**Anionic metabolites in human liver tissue surrounding intrahepatic cholangiocarcinoma**

Non-tumour liver tissue next to intrahepatic cholangiocarcinoma, a cancer of the bile ducts within the liver, was taken from surgical resection specimens. Charged small molecules were measured by capillary electrophoresis time-of-flight mass spectrometry in negative ion mode, which favours acids, sugar phosphates and nucleotides.

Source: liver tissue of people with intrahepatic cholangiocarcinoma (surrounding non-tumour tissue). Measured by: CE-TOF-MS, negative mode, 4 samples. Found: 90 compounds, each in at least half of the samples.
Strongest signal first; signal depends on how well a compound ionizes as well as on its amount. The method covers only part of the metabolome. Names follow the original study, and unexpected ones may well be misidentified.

metabolite,seen in
Lactic acid,4/4
Phosphoric acid or Potassium acetate,4/4
Succinic acid,4/4
Malic acid,4/4
Glycerol 3-phosphate,4/4
AMP,4/4
Uric acid,4/4
Phosphoethanolamine,4/4
Ascorbic acid,4/4
NAD+,4/4
ADP,4/4
UDP-N-acetylglucosamine,4/4
Xanthine,4/4
Fumaric acid,4/4
ATP,4/4
NADP+,4/4
Glycocholic acid,4/4
3-Hydroxybutyric acid,4/4
2-Hydroxybutyric acid,4/4
UMP,4/4
UDP-glucose or UDP-galactose,4/4
GMP,4/4
Ribulose 5-phosphate,4/4
myo-Inositol phosphate,4/4
Glucose 6-phosphate,4/4
Taurodeoxycholic acid or Taurochenodeoxycholic acid or Tauroursodeoxycholic acid,4/4
S-Glutathionyl-cysteine,4/4
Sedoheptulose 7-phosphate,4/4
5-Oxoproline,4/4
Gluconic acid,4/4
Nonanoic acid,4/4
Taurocholic acid,4/4
N-Acetylneuraminic acid,4/4
CDP-choline,4/4
Threonic acid,4/4
Citric acid,4/4
"Isopimpinellin or Glycerophosphoglycerol or 2,3',4,6-Tetrahydroxybenzophenone or Pimpinellin",4/4
Dihydroxyacetone phosphate,4/4
ADP-ribose,4/4
Xylulose 5-phosphate or Ribose 1-phosphate,4/4
6-Phosphogluconic acid,4/4
Lauric acid,4/4
N-Acetylglutamic acid,4/4
Pentonic acid,4/4
GDP,4/4
IMP,4/4
Hydroxycitric acid or 5-Dehydro-4-deoxyglucaric acid,4/4
CoA,4/4
"2,3-Diphosphoglyceric acid",4/4
Fructose 6-phosphate,4/4
N-Acetylglucosamine 6-phosphate,4/4
Phosphocreatine,4/4
Ribose 5-phosphate,4/4
(5-Glutamyl)glutamine or N-Succinylcitrulline,4/4
FAD,4/4
Adenylosuccinic acid,4/4
N2-(1-Carboxyethyl)lysine,4/4
UDP,4/4
N-(6-Aminohexanoyl)-6-aminohexanoic acid or Leucyl-leucine,3/4
"2,7-Anhydro-N-acetylneuraminic acid or 2-Deoxy-2,3-dehydro-N-acetylneuraminic acid or Sarmentosin epoxide",4/4
Glucose 1-phosphate,4/4
N-Acetylglucosamine 1-phosphate,4/4
Pantothenic acid,4/4
Octanoic acid,3/4
3-Phosphoglyceric acid,3/4
3-Phenylpropionic acid,4/4
UDP-glucuronic acid,4/4
Xanthosine,4/4
CMP,4/4
2-Hydroxyvaleric acid,4/4
Glucaric acid,4/4
2-(alpha-D-Mannosyl)-D-glyceric acid,4/4
Homovanillic acid,4/4
1-Pyrroline-2-carboxylic acid or 1-Pyrroline-5-carboxylic acid or Glutarimide,4/4
"myo-Inositol 1,2-cyclic phosphate or 6-Deoxy-5-ketofructose 1-phosphate",4/4
GTP,4/4
Galacturonic acid,3/4
UTP,4/4
2-Hydroxyglutaric acid,2/4
gamma-Glutamylalanine,4/4
Heptanoic acid,3/4
Glyceric acid,2/4
Hexanoic acid,3/4
Fructoselysine 6-phosphate,3/4
Ala-Ala or N5-Methylglutamine or N-gamma-Acetyldiaminobutyric acid or Daminozide,2/4
N-Acetylcitrulline,4/4
Phosphoenolpyruvic acid,2/4
Cystine,2/4
CDP,2/4
CTP,2/4

Lactate dominates, the TCA-cycle acids succinate and malate are also prominent, and AMP is well above ATP. This pattern is consistent with ischaemia between resection and freezing, so energy-charge and lactate levels may not reflect living tissue. Conjugated bile acids such as glycocholate and taurocholate are detected, as expected for liver.